Title: Tumor necrosis factor alpha-induced protein 8-like protein 2 (Tnfaip8l2) in Mus musculus

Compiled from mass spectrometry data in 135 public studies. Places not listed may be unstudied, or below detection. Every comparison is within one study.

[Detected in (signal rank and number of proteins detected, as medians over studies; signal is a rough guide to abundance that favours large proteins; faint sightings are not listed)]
  blood myeloid cells	#240 of 6000 (1 study)
  cultured microglia	#430 of 7000 (1 study)
  spinal cord macrophages	#690 of 8400 (1 study)
  splenic red pulp macrophages	#620 of 6400 (1 study)
  microglia	#770 of 6000 (9 studies, middle half 680 to 1100)
  Hoxb8-derived neutrophils	#670 of 3900 (1 study)
  hematopoietic progenitor cells	#1000 of 6600 (1 study)
  BV-2 cells	#1000 of 6000 (3 studies, 860 to 3700)
  BMA3.1A7 cells	#1100 of 5500 (1 study)
  Hoxb8-derived macrophages	#1000 of 5100 (2 studies, 240 to 1800)
  blood basophils	#900 of 3700 (1 study)
  AML cells	#1200 of 5600 (1 study)
  CD4+ T cells	#1300 of 6100 (9 studies, middle half 900 to 1600)
  splenic CD4+ T cells	#710 of 1700 (1 study)
  bone marrow monocytes	#1100 of 4100 (1 study)
  alveolar macrophages	#1100 of 4000 (1 study)
  naive CD4+ T cells	#970 of 3100 (3 studies, 890 to 1700)
  B cells	#1400 of 6000 (1 study)
  marginal zone B cells	#1300 of 4900 (1 study)
  mast cells	#1500 of 6600 (1 study)
  splenic marginal zone B cells	#1300 of 4900 (1 study)
  bone marrow-derived macrophages	#1300 of 5100 (11 studies, middle half 870 to 1900)
  lung neutrophils	#1200 of 4000 (2 studies, 1200 to 1300)
  peritoneal macrophages	#1700 of 6800 (1 study)
  inhibitory forebrain neurons	#1300 of 3800 (1 study)
  J774A.1 cells	#1700 of 5900 (1 study)
  naive CD8+ T cells	#1600 of 4700 (2 studies, 1300 to 1800)
  spleen T cells	#1300 of 3300 (1 study)
  RAW264.7 cells	#1700 of 5300 (3 studies, 1600 to 1800)
  gonadal white adipocytes	#2000 of 7600 (1 study)
  T cells	#1900 of 6100 (3 studies, 860 to 2700)
  bone marrow-derived macrophages (Mus musculus with Mycobacterium avium)	#1100 of 2100 (1 study)
  bone marrow-derived dendritic cells	#1400 of 3200 (1 study)
  bone marrow neutrophils	#1600 of 4000 (3 studies, 900 to 1900)
  immortalized bone marrow-derived macrophages	#1800 of 4800 (4 studies, 480 to 2000)
  T-cell blasts	#1700 of 4100 (1 study)
  immortalized macrophages	#1600 of 3400 (2 studies, 1200 to 1900)
  spleen B cells	#2100 of 5900 (2 studies, 1500 to 2600)
  preosteoclasts	#2000 of 5600 (1 study)
  forearm bone	#2200 of 6400 (1 study)
  MutuDC cells	#2300 of 6400 (1 study)
  γδT17 cells	#2300 of 6100 (1 study)
  CD8+ T cells	#2500 of 6800 (7 studies, 1800 to 3000)
  calvaria	#2100 of 4600 (1 study)
  liver-recruited macrophages	#2100 of 4600 (1 study)
  thymus	#2800 of 7900 (2 studies, 2100 to 3500)
  bone marrow	#2800 of 7600 (2 studies, 2500 to 3200)
  pelvis	#2600 of 6100 (1 study)
  Ba/F3 cells	#2300 of 4900 (1 study)
  Hoxb8 progenitor cells	#2300 of 4800 (1 study)
  femur	#2700 of 6200 (1 study)
  spleen	#2800 of 6600 (11 studies, middle half 1800 to 2900)
  blood progenitor cells	#3500 of 8300 (1 study)
  subcutaneous white adipose tissue	#3200 of 6100 (3 studies, 2400 to 4000)
  epididymal white adipose tissue	#3400 of 6700 (2 studies, 2000 to 4700)
  pancreas	#3700 of 7900 (1 study)
  N9 microglia	#3300 of 6300 (1 study)
  preCFU-E bone marrow progenitors	#2800 of 4400 (1 study)
  embryonic fibroblasts	#4100 of 8800 (1 study)
  small intestine	#3400 of 6000 (2 studies, 3300 to 3600)
  peritoneal exudate cells	#3100 of 4700 (1 study)
  lymph node T cells	#3900 of 7000 (1 study)
  cytotoxic T cells	#3900 of 6800 (3 studies, 1800 to 4000)
  liver	#4400 of 8600 (4 studies, 3200 to 6000)
  visceral adipose tissue	#4500 of 8700 (1 study)
  IMG microglial cells	#4300 of 8100 (1 study)
  lung	#3900 of 6600 (5 studies, 2000 to 4300)
  activated splenocytes	#3500 of 5000 (1 study)
  bone marrow inflammatory monocytes	#4000 of 6700 (1 study)
  colon	#4700 of 8800 (3 studies, 2500 to 5500)
  hippocampus	#4400 of 6800 (1 study)
  subcutaneous adipose tissue	#5100 of 8700 (1 study)
  cortex	#4500 of 6700 (1 study)
  forebrain	#4800 of 7600 (1 study)
  brown adipose tissue	#5500 of 7900 (1 study)

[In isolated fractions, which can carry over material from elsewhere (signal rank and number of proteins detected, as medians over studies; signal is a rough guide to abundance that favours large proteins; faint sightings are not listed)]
  bone marrow, cytoplasm	#560 of 7300 (1 study)
  bone marrow neutrophils, neutrophil extracellular traps	#490 of 4600 (1 study)
  bone marrow neutrophils, neutrophil extracellular traps (Mus musculus with SFTS virus)	#580 of 4200 (1 study)
  T-cell blasts, exosomes	#730 of 3100 (1 study)
  T-cell blasts, T-cell immunological synaptosomes	#960 of 3300 (1 study)
  bone marrow, membranes	#1600 of 8500 (1 study)

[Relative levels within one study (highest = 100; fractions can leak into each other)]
  spleen 100
  cultured microglia 100, microglia 70, BV-2 cells 32
  spleen 100, bone marrow 60, small intestine 46, lung 44, down to stomach 14

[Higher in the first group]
  primary B cells from mouse lymph nodes, activated in culture; rapamycin vs no rapamycin, both with anti-IgM + anti-CD40 + IL-4: 1.6× (n=3)
  sorted CD45-intermediate B220-intermediate IgM-negative pro- and pre-B cell precursors from bone marrow of mice; leukemia with heterozygous mutant IL7R vs control pro/pre-B cells: 4.5× (n=3)
  forepaws of mice; RDEB vs wild type, 3-4 weeks old: quantified only in RDEB 4 wk (n=3)
  neutrophils differentiated from mouse Hoxb8 cells for 4 days vs mouse Hoxb8 cell-derived progenitors, before differentiation; day 4 neutrophils vs day 0 progenitors, control cells: 5.6× (n=3)
  leukemia stem cell-enriched GFP+Kit+ bone marrow cells from mice transplanted with LSK cells transduced with an oncogene; AML1-ETO-driven vs MLL-AF9-driven leukemia: 2.3× (n=4)
  liver of male C57BL/6 mice; CCl4 vs olive oil control: 1.7× (n=3)
  cytoplasmic fraction of livers from 3-month-old C57BL/6 mice; hepatocyte-specific Atg7 knockout vs control: 4.3×
  liver of adult male mice; fast food-mimicking diet vs low-fat diet, both at 22 °C for 24 weeks: 2.6× (n=6)
  lung of adult C57BL/6J mice; bleomycin (21 days) vs PBS, in wild type: 1.5× (n=3)
  mouse macrophages in culture; Neisseria OMVs (50 µg/mL, 24 h) vs PBS: 2× (n=3)
  pancreas of mice; cerulein-induced acute pancreatitis vs sham: 3.5× (n=6)
  RAW264.7-Dox-Cas9 mouse macrophage cells with Cas9 induced by doxycycline; Psmb7 knockout vs ROSA control knockout, untreated: 1.6× (n=3)
  right ventricle of mice; Pkp2 conditional knockout vs control: 2.6× (n=5)
  back skin of adult mice; imiquimod with vehicle gel vs vehicle gel only: 2.3× (n=6)
  spleen of C57BL/6J mice; 4 weeks vs 1 week of age: 2.6× (n=10)

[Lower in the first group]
  primary B cells from mouse lymph nodes, activated in culture; LPS + IL-4 stimulation vs naive: 2.8× (n=3)
  primary B cells from mouse lymph nodes; activated vs naive: 3.2× (n=3)
  CD19+ B cells sorted from lymph nodes of adult C57BL/6 mice; LPS and IL-4 (24 h) vs naive: 2.3× (n=3)
  B cells purified from lymph nodes of adult C57BL/6 mice; anti-CD40 (40 h) vs naive: 1.5× (n=3)
  B cells purified from lymph nodes of adult C57BL/6 mice; anti-CD40 + IL-4 (40 h) vs naive: 3.7× (n=3)
  B cells purified from lymph nodes of adult C57BL/6 mice; anti-IgM (40 h) vs naive: 6.1× (n=3)
  B cells purified from lymph nodes of adult C57BL/6 mice; anti-IgM + anti-CD40 (40 h) vs naive: 7× (n=3); this study has 2 more such comparisons
  bone marrow-derived macrophages from C57BL/6 mice differentiated in culture with M-CSF; PGN4.9 nanoadjuvant vs no nanoadjuvant, in IL-4-polarised macrophages: 3.6× (n=3)
  flow-sorted bone marrow neutrophils of adult mice; Candida albicans infection (5 days) vs PBS injection: 2.4× (n=3)
  primary CD4+ T cells from mice transduced with an empty vector; CD3/CD28 activation for 24 h vs non-stimulated, empty vector: 2.5× (n=4)
  primary CD4+ T cells from mice transduced with an empty vector; CD3/CD28 activation for 48 h vs non-stimulated, empty vector: 3.7× (n=4)
  CD8+ T cells from wild-type mice; CD3/CD28 stimulation for 48 h vs not stimulated, Foxk1 knockout: 5.3× (n=4)
  immortalized adult-derived mouse microglial (IMG) cells; LPS (24 h) vs untreated, in wild type cells: 2.1× (n=3)
  immortalised bone marrow-derived macrophages (iBMDM) from mice, control sgRNA; LPS (12 h) vs untreated: 1.5× (n=4)
  immortalized mouse macrophages (wild type); LPS (6 h) vs untreated: 1.7× (n=3)
  immortalized mouse macrophages (wild type); LPS (24 h) vs untreated: 2.3× (n=3)
  immortalized mouse macrophages with CRISPR MARCKS knockout; LPS (24 h) vs untreated, in MARCKS knockout cells: 2.4× (n=3)
  J774.2 mouse macrophage cells; Mycobacterium tuberculosis infection (MOI 5, 24 h) vs uninfected: 1.5× (n=3)
  liver of male C57BL/6 mice; NPLC0393 vs no NPLC0393, both with CCl4: 1.4× (n=3)
  cultured primary mouse mast cells; IL-4 vs untreated: 1.7× (n=4)
  cultured primary mouse mast cells; IgE and IL-4 vs untreated: 2.5× (n=4)
  cultured primary mouse mast cells; IgE and IL-33 vs untreated: 1.8× (n=4)
  cultured primary mouse mast cells; IL-4 and IL-33 vs untreated: 4.3× (n=4)
  cultured primary mouse mast cells; IgE, IL-4 and IL-33 vs untreated: 2.9× (n=4)
  naive CD4+ T cells purified from spleens of mice; 24 h activation with anti-CD3/CD28 vs resting, young mice: 1.6× (n=3)
  back skin of adult mice; zileuton vs vehicle gel, both with imiquimod: 1.9× (n=6)
  flow-sorted splenic CD4+ T cells from Plasmodium chabaudi-infected mice at day 6 of infection; activated (CD11a-positive) vs control (CD11a-negative) CD4+ T cells, in wild-type mice: 2.3× (n=3)
  flow-sorted splenic CD4+ T cells from Plasmodium chabaudi-infected mice at day 6 of infection; activated (CD11a-positive) vs control (CD11a-negative) CD4+ T cells, in P2rx7 knockout mice: 2.2× (n=3)
  subcutaneous white adipose tissue of adult male C57BL/6 mice; high-fat diet vs control diet: 3× (n=6)
  subcutaneous white adipose tissue of adult male C57BL/6 mice; high-fat diet in low responders vs control diet: 3.8× (n=5)
  subcutaneous white adipose tissue of male C57BL/6J mice; cold (5 °C) vs thermoneutral (30 °C), 3 weeks: 1.9× (n=5)

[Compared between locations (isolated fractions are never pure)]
  Mus musculus bone marrow monocytes; CD11b-high vs CD11b-low precursors, both from control mice: 1.5× higher (n=4)
  Mus musculus T-cell blasts; TIS vs parental cell lysate: 3.3× higher (n=3)
  Mus musculus T-cell blasts; exosomes vs parental cell lysate: 7.3× higher (n=3)
  Mus musculus T-cell blasts; TIS vs parental cell lysate: 3.5× higher (n=3)
  Mus musculus T-cell blasts; CD8+ vs CD4+ T-cell blast lysate: 2.1× lower (n=3)
  Mus musculus; thymus vs spleen: quantified only in spleen (n=3)